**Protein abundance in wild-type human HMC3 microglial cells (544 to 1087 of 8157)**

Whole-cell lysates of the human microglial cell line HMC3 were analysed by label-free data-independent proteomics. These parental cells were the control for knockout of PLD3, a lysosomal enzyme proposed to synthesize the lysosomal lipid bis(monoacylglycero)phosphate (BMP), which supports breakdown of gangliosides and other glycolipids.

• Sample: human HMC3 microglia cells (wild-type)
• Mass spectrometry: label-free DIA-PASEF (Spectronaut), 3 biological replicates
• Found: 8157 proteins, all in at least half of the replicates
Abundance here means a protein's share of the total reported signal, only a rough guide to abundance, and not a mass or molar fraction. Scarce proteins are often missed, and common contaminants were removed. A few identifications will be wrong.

MAPK3: 0.042%; H2AX: 0.042%; SF3B6: 0.041%; MAGOHB: 0.041%; VAT1: 0.041%; PRPF19: 0.041%; NOP2: 0.041%; RPL8: 0.041%; TFRC: 0.041%; STAT1: 0.041%; CSRP1: 0.041%; OAT: 0.041%; FSCN1: 0.041%; RPL27A: 0.041%; PHPT1: 0.041%; EPHA2: 0.041%; PSMA7: 0.041%; COPG2: 0.041%; EFHD2: 0.041%; MMS19: 0.04%; SRP14: 0.04%; AIFM1: 0.04%.
ATP2A2: 0.04%; SF3A1: 0.04%; MTAP: 0.04%; CDKN2A: 0.04%; SLC25A6: 0.04%; NUMA1: 0.04%; ERP29: 0.04%; DRG1: 0.04%; TOP1: 0.04%; CYRIB: 0.04%; CDK2: 0.04%; PNP: 0.04%; HNRNPM: 0.04%; EIF3L: 0.039%; HNRNPH3: 0.039%; PDLIM7: 0.039%; SCRN1: 0.039%; RRAS2: 0.039%; SPTBN1: 0.039%; DDT: 0.039%; AKR1A1: 0.039%; NCAPD2: 0.039%.
DUT: 0.039%; ACSL3: 0.039%; COLGALT1: 0.039%; SRM: 0.039%; PRMT5: 0.039%; ADSL: 0.039%; SNRPA1: 0.039%; SF1: 0.039%; GLS: 0.038%; CAST: 0.038%; MSH6: 0.038%; MSH2: 0.038%; COPB2: 0.038%; I1SRC5 (UBE2L3/KRAS fusion protein): 0.038%; RPL21: 0.038%; GFPT1: 0.038%; RBBP7: 0.038%; VDAC1: 0.038%; NGDN: 0.038%; RPS3A: 0.038%; EIF3C: 0.038%; TOMM34: 0.038%.
APEH: 0.038%; CTSA: 0.038%; BTF3: 0.038%; ALDH7A1: 0.037%; TMOD3: 0.037%; ACADVL: 0.037%; NAT10: 0.037%; PSMB1: 0.037%; SRSF7: 0.037%; ATP6V1B2: 0.037%; UBE2L3: 0.037%; GLUD1: 0.036%; RCC1: 0.036%; S100A13: 0.036%; ATXN10: 0.036%; RAB6A: 0.036%; PSME3: 0.036%; CDC5L: 0.036%; MAT2A: 0.036%; RPL17: 0.036%; PSMC5: 0.036%; APRT: 0.036%.
QARS1: 0.036%; RAB10: 0.036%; MVP: 0.036%; RBM39: 0.036%; A4UCS8 (phosphopyruvate hydratase): 0.036%; EEF1B2: 0.036%; CTPS1: 0.035%; CD44: 0.035%; SLC25A4: 0.035%; PDHB: 0.035%; ACSL4: 0.035%; TPD52L2: 0.035%; FEN1: 0.035%; SF3B5: 0.035%; ANXA3: 0.035%; EIF2AK2: 0.035%; UBA6: 0.035%; EHD2: 0.034%; COPG1: 0.034%; RAD23B: 0.034%; BAIAP2: 0.034%; CIRBP: 0.034%.
FUBP1: 0.034%; PSMD4: 0.034%; APOL2: 0.034%; ATP5PO: 0.034%; VPS26A: 0.034%; MYO1B: 0.034%; HEL-176: 0.034%; COPE: 0.034%; PSMC3: 0.034%; HEXB: 0.034%; SEC22B: 0.034%; NSF: 0.034%; CNPY2: 0.034%; PDCD5: 0.034%; RPL37A: 0.034%; NUP155: 0.034%; PFAS: 0.034%; CNN2: 0.034%; IMPDH: 0.033%; HARS1: 0.033%; EBNA1BP2: 0.033%; ITGA3: 0.033%.
LAMC1: 0.033%; PPIE: 0.033%; KPNA3: 0.033%; UCHL1: 0.033%; CNP: 0.033%; EIF5: 0.033%; YBX3: 0.033%; EIF5B: 0.033%; STAU1: 0.033%; ATP5F1C: 0.033%; MTA2: 0.033%; RPL13: 0.033%; UROD: 0.033%; EIF2A: 0.033%; SFXN1: 0.033%; LRRC47: 0.033%; MYOF: 0.033%; HAT1: 0.033%; B4DLN1 (cDNA FLJ60124, highly similar to Mitochondrial dicarboxylate carrier): 0.032%; DNAJC9: 0.032%; MCM4: 0.032%; DDX18: 0.032%.
COTL1: 0.032%; SEC24C: 0.032%; CDK1: 0.032%; PSMC1: 0.032%; VDAC2: 0.032%; UTP3: 0.032%; NSFL1C: 0.032%; DLAT: 0.032%; POLR2C: 0.032%; ALDH9A1: 0.032%; RAB11B: 0.032%; TWF1: 0.032%; PAK2: 0.032%; AK2: 0.032%; PSIP1: 0.032%; ADSS2: 0.031%; ATP5F1D: 0.031%; SNX6: 0.031%; SAR1A: 0.031%; ITGB1: 0.031%; FLII: 0.031%; LONP1: 0.031%.
PRPF8: 0.031%; CKAP4: 0.031%; NDUFAB1: 0.031%; PPP2CB: 0.031%; MYG1: 0.031%; ABCF1: 0.031%; TMPO: 0.031%; UGGT1: 0.031%; RRP12: 0.031%; TSR1: 0.031%; RAB5C: 0.031%; POR: 0.031%; HP1BP3: 0.031%; RPL19: 0.031%; SRSF10: 0.031%; SRRM2: 0.031%; FLOT2: 0.031%; WDR12: 0.031%; XRN2: 0.031%; NAXE: 0.03%; TAF15: 0.03%; PTPN1: 0.03%.
CRKL: 0.03%; PSAT1: 0.03%; BUB3: 0.03%; TXNRD1: 0.03%; CNN3: 0.03%; ARF6: 0.03%; LUC7L3: 0.03%; IPO8: 0.03%; CBR3: 0.03%; EIF3I: 0.03%; EMD: 0.03%; WARS1: 0.03%; UBE2D2: 0.03%; SF3B1: 0.03%; JPT2: 0.03%; SUCLG2: 0.03%; CSTF2: 0.03%; SSR4: 0.03%; ACT: 0.03%; FKBP4: 0.03%; CHORDC1: 0.03%; SF3B4: 0.03%.
CAV1: 0.03%; MTHFD2: 0.029%; RPA1: 0.029%; CTTN: 0.029%; NANS: 0.029%; USP39: 0.029%; DDX46: 0.029%; ACTR3: 0.029%; PYGL: 0.029%; ALDH18A1: 0.029%; CAPZA2: 0.029%; EXOSC6: 0.029%; PSMD8: 0.029%; TECR: 0.029%; DHCR24: 0.029%; DSTN: 0.029%; MAT2B: 0.029%; SARS1: 0.029%; DNM1L: 0.029%; ALDH1B1: 0.029%; NUP98: 0.029%; FARSB: 0.029%.
UBE2N: 0.029%; BCAS2: 0.029%; AIP: 0.029%; ATP6V1G1: 0.029%; COL1A1: 0.029%; SRP72: 0.029%; RNPS1: 0.029%; HEL-S-90n: 0.029%; PSMB3: 0.029%; TLN2: 0.028%; NHERF1: 0.028%; MYL9: 0.028%; NUP107: 0.028%; IPO4: 0.028%; XPO5: 0.028%; MESD: 0.028%; EPS8L2: 0.028%; MCAM: 0.028%; PDCD6IP: 0.028%; SMC4: 0.028%; PCMT1: 0.028%; TWF2: 0.028%.
UBQLN1: 0.028%; MAP1B: 0.028%; NDUFS1: 0.028%; RHOG: 0.028%; EHD4: 0.028%; LPP: 0.028%; LARP1: 0.028%; AP1B1: 0.028%; AHSA1: 0.028%; S100A11: 0.028%; FKBP1A: 0.028%; MRGBP: 0.028%; ATP6V1C1: 0.028%; EIF3M: 0.028%; SRP54: 0.028%; DCXR: 0.028%; GCN1: 0.028%; IARS1: 0.028%; EWSR1: 0.028%; ARTS-1: 0.028%; GNAS: 0.028%; DHFR: 0.027%.
FXR1: 0.027%; PARVA: 0.027%; ARF4: 0.027%; EIF3H: 0.027%; RSU1: 0.027%; NDUFA9: 0.027%; CDC37: 0.027%; AP2A1: 0.027%; GSTM3: 0.027%; ATP5PD: 0.027%; H1-0: 0.027%; RPA2: 0.027%; LIMA1: 0.027%; E5RI56 (S-phase kinase-associated protein 1): 0.027%; GPS1: 0.027%; COPS8: 0.027%; PFKL: 0.027%; AK1: 0.027%; LSM2: 0.027%; GSS: 0.027%; SRRM1: 0.027%; NAA15: 0.027%.
PSMB5: 0.027%; HDGF: 0.027%; ATP6V1H: 0.027%; XPO1: 0.027%; SQSTM1: 0.027%; SCP2: 0.027%; RRS1: 0.027%; EEF1D: 0.027%; GLRX3: 0.026%; PRPSAP2: 0.026%; SGTA: 0.026%; AIMP1: 0.026%; LUC7L2: 0.026%; CARHSP1: 0.026%; ACTR2: 0.026%; KIF5B: 0.026%; CTNND1: 0.026%; SRSF11: 0.026%; IGF2BP1: 0.026%; DPYSL2: 0.026%; G3BP2: 0.026%; CBX5: 0.026%.
BIN1: 0.026%; MACROH2A2: 0.026%; AP1M1: 0.026%; SRRT: 0.026%; SPARC: 0.026%; NUP50: 0.026%; CSTF3: 0.026%; TSFM: 0.026%; EFHD1: 0.026%; HLA-B: 0.026%; CPSF4: 0.026%; PFN2: 0.026%; SMARCA5: 0.026%; IGF2BP3: 0.026%; SUGT1: 0.025%; ARL3: 0.025%; GBF1: 0.025%; HUWE1: 0.025%; PCK2: 0.025%; BZW1: 0.025%; SMARCAL1: 0.025%; USP11: 0.025%.
HDHD5: 0.025%; HNRNPUL1: 0.025%; RBM14: 0.025%; YAP1: 0.025%; LMNB2: 0.025%; LAP3: 0.025%; MCTS1: 0.025%; DNAJB1: 0.025%; GALK1: 0.025%; RHOA: 0.025%; DDX42: 0.025%; PAK1: 0.025%; XPNPEP1: 0.025%; RBM4: 0.025%; RAB1B: 0.025%; SEC16A: 0.025%; GGH: 0.025%; SEPTIN11: 0.025%; S100A16: 0.025%; NARS1: 0.025%; ITPA: 0.025%; UBTF: 0.025%.
IDH1: 0.025%; SNX1: 0.025%; ALKBH5: 0.025%; ENOPH1: 0.025%; MRPS27: 0.025%; GMPS: 0.025%; USO1: 0.025%; RPS20: 0.025%; KPNA6: 0.025%; PRPSAP1: 0.024%; MTDH: 0.024%; SEC24D: 0.024%; ATAD3A: 0.024%; SUCLG1: 0.024%; UBE2C: 0.024%; HSD17B4: 0.024%; PSMD2: 0.024%; PRPS2: 0.024%; SNRNP200: 0.024%; XPOT: 0.024%; RPL26: 0.024%; SCFD1: 0.024%.
GSPT1: 0.024%; UBE2O: 0.024%; BCLAF1: 0.024%; PDCD11: 0.024%; PSMD14: 0.024%; MOGS: 0.024%; CHMP4B: 0.024%; TPT1: 0.024%; OGDH: 0.024%; SMC3: 0.024%; EDF1: 0.024%; GINS2: 0.024%; ERO1A: 0.024%; HMGA1: 0.024%; GAMT: 0.024%; TRIP12: 0.024%; PTK7: 0.024%; HINT2: 0.024%; HSPE1-MOB4: 0.024%; IGF2BP2: 0.024%; SLC25A13: 0.024%; SRP9: 0.024%.
CLUH: 0.023%; MTPN: 0.023%; KLC1: 0.023%; NUP85: 0.023%; HK2: 0.023%; DDX20: 0.023%; GDI1: 0.023%; PRRC1: 0.023%; DLST: 0.023%; TBCE: 0.023%; LSM5: 0.023%; CSTB: 0.023%; AP2M1: 0.023%; PDAP1: 0.023%; RFC5: 0.023%; NIBAN2: 0.023%; COX7A2: 0.023%; ATXN2L: 0.023%; PRP4K: 0.023%; FTSJ3: 0.023%; RPL7L1: 0.023%; KIF11: 0.023%.
NDUFV2: 0.023%; VAPA: 0.023%; DDX27: 0.023%; TCEA1: 0.023%; ETF1: 0.023%; EIF3D: 0.023%; FH: 0.023%; SNW1: 0.023%; CFL2: 0.023%; COPS2: 0.023%; DKC1: 0.023%; RCN2: 0.023%; SPAG9: 0.023%; NAMPT: 0.023%; EIF3F: 0.023%; SEC31A: 0.023%; HDGFL2: 0.023%; BTF3L4: 0.023%; COPS4: 0.023%; PAPSS2: 0.023%; PDXK: 0.023%; RPL34: 0.023%.
GSTO1: 0.023%; MXRA7: 0.023%; TIMM13: 0.023%; HACD3: 0.022%; NUP133: 0.022%; TUBA1C: 0.022%; FAM98A: 0.022%; CAPNS1: 0.022%; EPB41L2: 0.022%; UMPS: 0.022%; SON: 0.022%; BCAT1: 0.022%; PREB: 0.022%; DPP3: 0.022%; EXOSC2: 0.022%; VPS35: 0.022%; MRPL37: 0.022%; HCFC1: 0.022%; TTLL12: 0.022%; GNAI2: 0.022%; NUP54: 0.022%; SMN1: 0.022%.
ATP6V1A: 0.022%; OGFR: 0.022%; ESD: 0.022%; B4DL49 (Cathepsin B): 0.022%; TNPO3: 0.022%; ACADM: 0.022%; RRM2: 0.022%; SKIC8: 0.022%; DOHH: 0.022%; FIP1L1: 0.022%; PRCP: 0.022%; EXOC5: 0.022%; GORASP2: 0.022%; NCAPG: 0.022%; DPYSL3: 0.022%; NCBP1: 0.022%; B4DH52 (cDNA FLJ55916, highly similar to General transcription factor II-I): 0.022%; NUP205: 0.022%; MRPL39: 0.022%; PELP1: 0.022%; SEC23A: 0.022%; SMU1: 0.022%.
ERBIN: 0.022%; GBE1: 0.022%; RFC1: 0.022%; TIAL1: 0.022%; ATG3: 0.022%; CAP2: 0.022%; PLOD1: 0.022%; PNPT1: 0.022%; NEDD4: 0.022%; PSMD7: 0.022%; H3-7: 0.022%; SNRPD1: 0.021%; PAF1: 0.021%; SF3A3: 0.021%; SUB1: 0.021%; CDC73: 0.021%; RPS25: 0.021%; ACTL6A: 0.021%; ZW10: 0.021%; HSPA2: 0.021%; POLD1: 0.021%; EDC4: 0.021%.
ATAD2: 0.021%; EXOSC4: 0.021%; FIS1: 0.021%; PRPF40A: 0.021%; RBBP4: 0.021%; USP14: 0.021%; LRRFIP1: 0.021%; NDUFB9: 0.021%; COMT: 0.021%; VAPB: 0.021%; ETFB: 0.021%; CLIC6: 0.021%; THOC2: 0.021%; SCYL1: 0.021%; TXNDC12: 0.021%; MKI67: 0.021%.